HEL-S-100n, Chaperonin containing TCP1, subunit 2 (Beta), isoform CRA_b in Homo sapiens

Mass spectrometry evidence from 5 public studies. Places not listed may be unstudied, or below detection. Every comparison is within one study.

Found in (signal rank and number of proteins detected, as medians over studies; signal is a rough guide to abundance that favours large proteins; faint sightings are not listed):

* coronary artery smooth muscle cells  rank 150 of 3600 (2 studies, 140 to 150)
* hTERT-BJ-5ta fibroblasts  rank 180 of 2300 (1 study)
* liver microtissues  rank 300 of 1300 (1 study)

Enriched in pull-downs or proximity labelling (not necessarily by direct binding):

* GFP-Trap pull-downs from human RPE1 WDR34 knockout cells stably expressing GFP-tagged proteins | GFP-WDR34 wild type pull-down vs GFP alone | 2.4-fold (n=2)